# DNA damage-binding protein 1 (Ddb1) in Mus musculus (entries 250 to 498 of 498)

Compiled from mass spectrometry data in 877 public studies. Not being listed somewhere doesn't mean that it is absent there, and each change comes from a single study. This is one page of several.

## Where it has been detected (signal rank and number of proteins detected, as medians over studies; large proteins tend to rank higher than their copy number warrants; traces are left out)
- astrocytes	no. 1200 of 6800 (2 studies, 930 to 1500)
- brain endothelial cells	no. 950 of 4300 (5 studies, 570 to 1400)
- cortex	no. 730 of 2500 (5 studies, 500 to 1300)
- intestinal organoids	no. 990 of 4600 (3 studies, 560 to 1200)
- intestine	no. 1200 of 6000 (4 studies, 220 to 2000)
- cultured microglia	no. 1300 of 7000 (1 study)
- cecum	no. 990 of 4200 (1 study)
- pancreatic cancer organoids	no. 1100 of 5100 (1 study)
- heart	no. 930 of 3600 (33 studies, middle half 580 to 1200)
- RAW264.7 cells (Mus musculus with Streptococcus suis)	no. 830 of 2800 (1 study)
- cardiomyocytes	no. 660 of 1800 (3 studies, 530 to 700)
- hippocampal neurons	no. 1400 of 7300 (2 studies, 810 to 1900)
- sciatic nerve	no. 1200 of 5500 (6 studies, 240 to 1700)
- tear fluid	no. 520 of 1100 (1 study)
- peritoneal macrophages	no. 1300 of 6800 (1 study)
- Pfa1 embryonic fibroblasts	no. 700 of 1900 (1 study)
- hepatocellular carcinoma tumor	no. 530 of 1100 (1 study)
- Hoxb8 progenitor cells	no. 1100 of 4800 (1 study)
- activated T cells	no. 770 of 2300 (1 study)
- tendon	no. 880 of 3000 (2 studies, 500 to 1300)
- LSK hematopoietic stem and progenitor cells	no. 640 of 1500 (1 study)
- peritoneal exudate cells	no. 1100 of 4700 (1 study)
- macrophages	no. 1200 of 5500 (2 studies, 1200 to 1300)
- cerebrospinal fluid	no. 720 of 1900 (4 studies, 580 to 780)
- brown adipose tissue	no. 1000 of 3800 (12 studies, middle half 580 to 1200)
- small intestine epithelium	no. 1100 of 4200 (2 studies, 980 to 1200)
- cerebellum	no. 1000 of 3600 (11 studies, middle half 920 to 1300)
- frontal cortex	no. 1200 of 5400 (2 studies, 600 to 1900)
- cornea	no. 530 of 1000 (2 studies, 510 to 560)
- epididymal white adipose tissue	no. 1200 of 4800 (5 studies, 470 to 1700)
- BMA3.1A7 cells	no. 1300 of 5500 (1 study)
- GT1-7 cells	no. 1000 of 3700 (1 study)
- colon crypt stem cells	no. 680 of 1600 (1 study)
- hypothalamus	no. 1100 of 3900 (9 studies, middle half 790 to 1200)
- Paneth cells	no. 1200 of 4600 (1 study)
- colon tuft cells	no. 500 of 830 (1 study)
- dorsal root ganglion macrophages	no. 750 of 1900 (1 study)
- left ventricle	no. 1200 of 4800 (5 studies, 570 to 1700)
- quadriceps muscle	no. 980 of 3100 (3 studies, 350 to 1600)
- dentate gyrus granule cell layer	no. 1100 of 3700 (1 study)
- aorta	no. 1100 of 4000 (4 studies, 900 to 1700)
- skin	no. 920 of 2600 (4 studies, 760 to 1600)
- suprachiasmatic nucleus	no. 710 of 1500 (1 study)
- Paneth cells (Mus musculus with Salmonella enterica)	no. 1200 of 4600 (1 study)
- hippocampal CA pyramidal cell layer	no. 1100 of 3800 (1 study)
- lacrimal gland	no. 710 of 1500 (1 study)
- KP-1 cells	no. 1100 of 3600 (1 study)
- brainstem	no. 1300 of 5000 (2 studies, 1200 to 1500)
- colon secretory progenitor cells	no. 640 of 1100 (1 study)
- splenic red pulp macrophages	no. 1500 of 6400 (1 study)
- spinal cord	no. 1100 of 3300 (5 studies, 620 to 1400)
- granulosa cells	no. 1100 of 3200 (1 study)
- cochlea	no. 700 of 1300 (1 study)
- saliva	no. 1000 of 2700 (1 study)
- primary neurons	no. 1900 of 9200 (1 study)
- bone marrow-derived dendritic cells	no. 1100 of 2900 (2 studies, 1000 to 1100)
- colon enterocytes	no. 780 of 1500 (1 study)
- colon absorptive progenitor cells	no. 830 of 1600 (1 study)
- kidney cortex	no. 840 of 1700 (1 study)
- urine	no. 920 of 2000 (1 study)
- kidney (Mus musculus with Mouse kidney parvovirus)	no. 950 of 2100 (1 study)
- Hoxb8-derived macrophages	no. 1500 of 5100 (2 studies, 1200 to 1800)
- RIL-175 cells	no. 940 of 1900 (1 study)
- abscess interface (Mus musculus with Staphylococcus aureus)	no. 1000 of 2200 (1 study)
- motor cortex	no. 980 of 2100 (1 study)
- superior mesenteric artery	no. 1100 of 2400 (1 study)
- Hepa 1-6 cells	no. 1700 of 6100 (2 studies, 880 to 2500)
- prostate	no. 1200 of 3100 (2 studies, 1200 to 1300)
- TtT/GF cells	no. 1000 of 2000 (1 study)
- aortic root	no. 1100 of 2400 (1 study)
- circle of Willis	no. 1500 of 4000 (1 study)
- nucleus accumbens	no. 1000 of 1900 (3 studies, 710 to 1200)
- bone marrow-derived dendritic cells (Mus musculus with Murine coronavirus)	no. 1200 of 2600 (1 study)
- cerebral microvessels	no. 1200 of 2300 (1 study)
- blood plasma	no. 1200 of 2400 (1 study)
- blood myeloid cells	no. 1900 of 6000 (1 study)
- gastric epithelial cells	no. 1600 of 4400 (1 study)
- medial forebrain bundle	no. 960 of 1500 (1 study)
- caudate putamen	no. 960 of 1500 (1 study)
- ventral mesencephalon	no. 960 of 1500 (1 study)
- primary hepatocytes	no. 1800 of 4900 (2 studies, 1100 to 2400)
- mixed forebrain culture	no. 1500 of 3300 (1 study)
- Hoxb8-derived neutrophils	no. 1600 of 3900 (1 study)
- bone marrow-derived macrophages (Mus musculus with Mycobacterium avium)	no. 1200 of 2100 (1 study)
- kidney abscess (Mus musculus with Staphylococcus aureus)	no. 1200 of 2100 (1 study)
- mast cells	no. 2200 of 6600 (1 study)
- monocytic MDSCs	no. 1200 of 1900 (1 study)
- cortical GFP-negative cells	no. 1800 of 3900 (2 studies, 1500 to 2000)
- aortic arch	no. 1300 of 1900 (2 studies, 1100 to 1500)
- liver-recruited macrophages	no. 2300 of 4600 (1 study)
- dentate gyrus	no. 2100 of 3800 (2 studies, 1200 to 3000)
- bone marrow inflammatory monocytes	no. 3600 of 6700 (1 study)

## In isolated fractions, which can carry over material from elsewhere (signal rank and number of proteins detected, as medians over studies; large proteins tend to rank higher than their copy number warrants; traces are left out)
- gastrocnemius muscle, soluble fraction	no. 150 of 4300 (1 study)
- MIN6 cells, culture medium	no. 82 of 1100 (1 study)
- Renca cells, extracellular vesicles	no. 76 of 840 (1 study)
- MH-S cells, extracellular vesicles	no. 170 of 4300 (1 study)
- pancreatic cancer cells, culture medium	no. 140 of 2800 (1 study)
- embryonic stem cells, cytosol	no. 160 of 3300 (1 study)
- embryonic fibroblasts, cytoplasm	no. 130 of 2000 (1 study)
- cortical cultures, culture medium (Mus musculus with Human alphaherpesvirus 1)	no. 150 of 2600 (1 study)
- SCLC cells, extracellular vesicles	no. 150 of 2300 (1 study)
- skeletal muscle, cytosol	no. 120 of 1500 (1 study)
- cortical cultures, culture medium	no. 170 of 2500 (1 study)
- epiblast stem cells, chromatin	no. 220 of 4000 (1 study)
- liver, extracellular vesicles	no. 130 of 1400 (1 study)
- primary myoblasts, cytoplasm	no. 210 of 3800 (1 study)
- pancreas, soluble fraction	no. 220 of 4000 (1 study)
- brain, pericentric heterochromatin	no. 190 of 2800 (1 study)
- retina outer nuclear layer, outer nuclear layer	no. 200 of 3200 (1 study)
- early differentiated embryonic stem cells, chromatin	no. 240 of 4200 (1 study)
- leptotene/zygotene spermatocytes, chromatin	no. 150 of 1700 (1 study)
- embryonic stem cells, mitotic chromosomes	no. 220 of 3100 (1 study)
- mesothelial cells, cytosol	no. 260 of 4200 (1 study)
- C2C12 cells, cytoplasm	no. 340 of 6900 (1 study)
- primary hepatocytes, culture medium	no. 220 of 2900 (1 study)
- small intestinal epithelial cells, cytosol	no. 310 of 4900 (1 study)
- embryonic fibroblasts, membranes	no. 280 of 3700 (1 study)
- MC38 cells, culture medium	no. 200 of 1800 (1 study)
- brain, nucleus	no. 260 of 3100 (1 study)
- hepatic stellate cells, cytosol	no. 270 of 3100 (1 study)
- testis, 80S ribosomes	no. 180 of 1400 (1 study)
- liver, post-nuclear supernatant	no. 300 of 3800 (1 study)
- forebrain excitatory neurons, nucleus	no. 230 of 2100 (1 study)
- brain endothelial cells, culture medium	no. 230 of 2000 (1 study)
- 9091 pancreatic cancer cells, culture medium	no. 270 of 2700 (1 study)
- bone marrow c-Kit+ cells, culture medium	no. 170 of 1000 (1 study)
- hepatocytes, culture medium	no. 190 of 1400 (1 study)
- embryonic stem cells, chromatin	no. 320 of 3500 (5 studies, 170 to 540)
- bone marrow neutrophils, neutrophil extracellular traps (Mus musculus with SFTS virus)	no. 360 of 4200 (1 study)
- cerebral cortex, synaptoneurosomes	no. 520 of 8600 (1 study)
- embryonic stem cells, nucleus	no. 370 of 4200 (3 studies, 240 to 1200)
- lung, extracellular vesicles	no. 300 of 2600 (1 study)
- embryonic fibroblasts, culture medium	no. 280 of 2300 (2 studies, 280 to 290)
- heart left ventricle, soluble fraction	no. 370 of 3800 (1 study)
- retina photoreceptor segments, photoreceptor segments	no. 330 of 3000 (1 study)
- neocortex, 80S ribosomes	no. 290 of 2200 (1 study)
- stem cells, chromatin	no. 420 of 4300 (1 study)
- astrocytes, culture medium	no. 380 of 3400 (1 study)
- embryonic stem cells, nuclear extract	no. 400 of 3200 (2 studies, 290 to 510)
- 8661 pancreatic cancer cells, culture medium	no. 360 of 2600 (1 study)
- embryonic fibroblasts, chromatin gradient fraction 3	no. 220 of 990 (1 study)
- brown adipose tissue, mitochondria	no. 460 of 4300 (1 study)
- bone marrow, cytoplasm	no. 620 of 7300 (1 study)
- cytotoxic T cells, culture medium	no. 230 of 1000 (1 study)
- embryonic stem cells, ribosome-associated proteins	no. 200 of 730 (1 study)
- bone marrow-derived macrophages, culture medium	no. 260 of 1200 (1 study)
- embryonic stem cells, ribosome pellet	no. 200 of 730 (1 study)
- pluripotent stem cells, chromatin	no. 560 of 5600 (1 study)
- C2C12 myotubes, culture medium	no. 270 of 1200 (1 study)
- cerebral cortex, cytosol	no. 690 of 8200 (1 study)
- liver, cytoplasm	no. 640 of 6600 (1 study)
- C2C12 cells, nucleus	no. 600 of 5800 (1 study)
- embryonic fibroblasts, chromatin gradient fraction 4	no. 340 of 1900 (1 study)
- hippocampus, cytosol	no. 700 of 7800 (1 study)
- liver, nucleus	no. 430 of 2800 (1 study)
- heart, membranes	no. 590 of 4900 (1 study)
- 3T3-J2 fibroblasts, culture medium	no. 290 of 1100 (1 study)
- liver, pericentric heterochromatin	no. 410 of 2100 (1 study)
- striatum synaptosomes, synaptosomes	no. 470 of 2500 (1 study)
- small intestinal epithelial cells, membranes	no. 750 of 6400 (1 study)
- bone marrow neutrophils, neutrophil extracellular traps	no. 640 of 4600 (1 study)
- spinal cord, insoluble fraction	no. 590 of 3800 (1 study)
- retina, membranes	no. 620 of 4200 (1 study)
- gonadal white adipocytes, culture medium	no. 840 of 6900 (1 study)
- cancer-associated fibroblasts, culture medium	no. 600 of 3400 (1 study)
- cerebral cortex, synaptic fraction	no. 430 of 1700 (1 study)
- kidney, extracted fraction	no. 510 of 2300 (1 study)
- mesothelial cells, membranes	no. 830 of 6000 (1 study)
- brain, membranes	no. 680 of 3900 (3 studies, 470 to 790)
- neocortex, polysomes	no. 480 of 2000 (1 study)
- MC3T3-E1 cells, matrix vesicles	no. 450 of 1600 (1 study)
- primary hepatocytes, insoluble fraction	no. 540 of 2200 (1 study)
- E0771 LM2 cells, plasma membrane	no. 690 of 3300 (1 study)
- embryonic fibroblasts, chromatin gradient fraction 2	no. 530 of 1900 (1 study)
- brain, extracellular vesicles	no. 580 of 2100 (1 study)
- cortical neurons, membranes	no. 560 of 1900 (1 study)
- hepatic stellate cells, membranes	no. 790 of 3900 (1 study)
- pachytene/diplotene/diakinesis spermatocytes, chromatin	no. 570 of 2000 (1 study)
- skeletal muscle, soluble fraction	no. 710 of 3100 (1 study)
- T-cell blasts, exosomes	no. 720 of 3100 (1 study)
- cerebral cortex, synaptosomes	no. 1000 of 6400 (2 studies, 570 to 1500)
- iKras PDAC cells, OOPS organic phase	no. 690 of 2600 (1 study)
- brain, synaptoneurosomes	no. 920 of 4300 (1 study)
- iKras PDAC cells, RNA-bound proteins (OOPS interface)	no. 730 of 2600 (1 study)
- striatum, synaptosomes	no. 1300 of 7800 (1 study)
- J774 macrophages, light membranes	no. 820 of 3100 (1 study)
- intestinal organoids, mitochondria	no. 780 of 2700 (1 study)
- T-cell blasts, T-cell immunological synaptosomes	no. 900 of 3300 (1 study)
- liver, membranes	no. 940 of 3500 (1 study)
- lung, nuclear extract	no. 1500 of 7400 (1 study)
- hippocampus, synaptosomes	no. 1300 of 5000 (3 studies, 560 to 1800)
- brain microvessels, microvascular fragments	no. 1800 of 9100 (1 study)
- brain endothelial cells, extracellular vesicles	no. 1400 of 4900 (1 study)
- bone marrow, membranes	no. 1900 of 8500 (1 study)
- liver, nuclear extract	no. 1800 of 6500 (1 study)

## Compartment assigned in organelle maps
- cytoplasm	liver

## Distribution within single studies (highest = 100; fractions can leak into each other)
- 8-cell embryo 100, 2-cell embryo 92, 4-cell embryo 84, morula 80, down to blastocyst 44
- left atrium 100, right atrium 97, right ventricle 90, left ventricle 32
- spleen 100, cerebellum 84, telencephalon 56, skeletal muscle 55, down to heart 29
- thymus 100, spleen 71, lung 41, kidney 41
- 4-cell embryo 100, morula 86, MII oocytes 82, late 2-cell embryo 78, down to blastocyst 35
- skeletal muscle 100, gonadal adipose tissue 72, heart 71, subcutaneous white adipose tissue 67, down to kidney 42
- fractions of neural stem cells: cytosol 100, whole 51, nucleus 45
- fractions of 4T1 cells: 2800 g pellet 100, large extracellular vesicles 86, motile vesicles 70, blebbisomes 51, down to small extracellular vesicles 33

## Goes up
- conditioned medium of lethally irradiated mouse 3T3-J2 fibroblast feeder cells | low-quality vs standard-quality feeder layer, medium at 16 h | 1.5× (n=3)
- activated CD8+ T cells from mice | MLN4924 vs untreated wild type | 1.7× (n=4)
- heart tissue of mice | heterozygous Chchd10 mutant knock-in vs wild type | 1.3× (n=4)
- paraffin-embedded ileum of female C57BL/6 mice | Schistosoma mansoni infection (7 weeks) vs uninfected | 26× (n=3)
- paraffin-embedded ileum of female C57BL/6 mice | 7 weeks vs 5 weeks after Schistosoma mansoni infection | quantified only in week 7 infected (n=3)
- livers of 5-week-old HyD-LIR flox/flox mice | hepatocyte-specific HyD-LIR-Venus expression (Alb-Cre) vs HyD-LIR flox/flox control without Cre | 1.4×
- quiescent primary lung fibroblasts from mice, grown to confluence in culture | 32 °C vs 37 °C, both in 350 mOsm/l medium | 1.4× (n=2)
- oocytes isolated from mouse ovaries | postnatal day 5 vs day 2 | 1.8× (n=6)
- oocytes isolated from mouse ovaries | postnatal day 15 vs day 10 | 1.6× (n=6)
- laser-microdissected type I fibers of soleus and tibialis anterior muscle from mice | homozygous R349P desmin knock-in vs wild type, type I fibers | 11× (n=3)
- tears of adult female mice | corneal abrasion (18 h) vs basal, in Pax6+/+ mice | 1.6× (n=5)

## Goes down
- blastocysts from C57BL/6J female x PWK/PhJ male mice, cultured in vitro from 8-cell embryos vs full-grown oocytes of C57BL/6J female mice | blastocyst vs full-grown oocyte | 3× (n=2)
- gastrocnemius muscle of adult male mice | COX10 knockout vs wild type | 1.6× (n=3)
- mouse Hepa1-6 hepatoma cells | 6-AN/Cys@ZIF-8 (24 h) vs untreated | 1.9× (n=4)
- mitochondria isolated from liver of adult C3H/HeJ mice | DEN-induced tumor vs saline-treated liver | 1.6× (n=8)
- macrophages differentiated in culture from mouse Hoxb8 progenitors with M-CSF | poly(I:C) (10 µg/ml, 24 h) vs untrained | 1.5× (n=4)
- oocyte-like cells (mini-oocytes) induced in culture from mouse embryonic stem cells vs fully grown oocytes collected from ovaries of mice | 4F mini-oocytes (day 21) vs in vivo fully grown oocytes | 3.9× (n=3)
- oocyte-like cells (mini-oocytes) induced in culture from mouse embryonic stem cells vs fully grown oocytes collected from ovaries of mice | 8F mini-oocytes (day 21) vs in vivo fully grown oocytes | 3.6× (n=3)
- mouse NIH-3T3 fibroblasts | valinomycin vs vehicle | 2.9× (n=3)

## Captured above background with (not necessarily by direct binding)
- streptavidin pull-downs of biotinylated proteins from BV-2 mouse microglia expressing TurboID alone vs streptavidin pull-downs of biotinylated proteins from untransduced BV-2 mouse microglia | TurboID-expressing cells vs untransduced cells, both with biotin and PBS | 2.9× (n=3)
- anti-GFP pull-downs from mouse CAD cells | GFP-Eps8 pull-down vs GFP alone, both treated with 50 µM CK-666 for 1 h | quantified only in Eps8 CK-666 (n=5)
- Strep-Tactin pull-downs from short-term expanded primary CD4+ T cells of mice | CD5-OST pull-down vs wild-type control pull-down, not stimulated | 5.9× (n=3)
- Strep-Tactin pull-downs from short-term expanded primary CD4+ T cells of mice | CD5-OST pull-down vs wild-type control pull-down, anti-CD3 and anti-CD4 stimulation for 30 s | 5.2× (n=3)
- Strep-Tactin pull-downs from short-term expanded primary CD4+ T cells of mice | CD5-OST pull-down vs wild-type control pull-down, anti-CD3 and anti-CD4 stimulation for 120 s | 5.3× (n=3)
- Strep-Tactin pull-downs from short-term expanded primary CD4+ T cells of mice | CD5-OST pull-down vs wild-type control pull-down, anti-CD3 and anti-CD4 stimulation for 300 s | 4.2× (n=3)
- anti-AP-2 alpha and control IgG immunoprecipitates from cerebellum of 8-week-old wild-type mice | AP-2 alpha immunoprecipitation vs control IgG immunoprecipitation | quantified only in AP-2 alpha IP (n=4)
- affinity pull-downs from cultured mouse cells | wild-type bait pull-down vs control pull-down | 2.1× (n=3)
- anti-GR ChIP pull-downs from mouse embryonic fibroblasts | anti-GR pull-down vs IgG pull-down, in wild-type cells | quantified only in wild-type GR (n=3)
- anti-FLAG pull-downs from Eif4a2-knockout mouse embryonic stem cells | FLAG-Eif4a2 PTC pull-down vs empty FLAG vector | 3.3× (n=3)
- control-antibody and anti-ESRRB chromatin immunoprecipitates from crosslinked mouse E14 embryonic stem cells | anti-ESRRB IP vs control antibody IP, asynchronous cells | 4× (n=3)
- immunoprecipitates from liver nuclear extracts of mice | anti-PER2 immunoprecipitation vs IgG control, wild-type extract | 2× (n=2)
- antibody-guided proximity-labeling pull-downs from mouse RAW264.7 macrophage cells | SSBP1 antibody vs PABPC1 antibody | 3.9× (n=3)
- pull-downs with biotinylated peptides from sciatic nerve axoplasm of mice | R3 peptide pull-down vs A3 control peptide pull-down | quantified only in R3 peptide (n=3)
- pull-downs with biotinylated peptides from sciatic nerve axoplasm of mice | R4 peptide pull-down vs N4 control peptide pull-down | quantified only in R4 peptide (n=3)

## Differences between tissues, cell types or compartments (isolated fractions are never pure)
- extracellular vesicles from mouse 4T1 breast cancer cells | MoVes vs small EVs | 2.4× higher (n=3)
- Mus musculus | heart vs skeletal muscle | 1.9× lower (n=4)
- Mus musculus | villi vs crypts, both pair-fed | 2.3× lower (n=7)
- heart tissue of mice | left atrium vs left ventricle | 3.2× higher (n=3)
- mouse neural stem cells | nucleus vs cytosol | 2.1× lower (n=4)
- Mus musculus | outer nuclear layer vs photoreceptor segments, in control mice | 1.6× higher (n=6)
- Mus musculus T-cell blasts | TIS vs parental cell lysate | 3.8× lower (n=3)
- Mus musculus T-cell blasts | exosomes vs parental cell lysate | 1.7× lower (n=3)
- Mus musculus T-cell blasts | TIS vs parental cell lysate | 1.7× lower (n=3)
- Mus musculus | telencephalon vs cerebellum | 1.5× lower (n=4)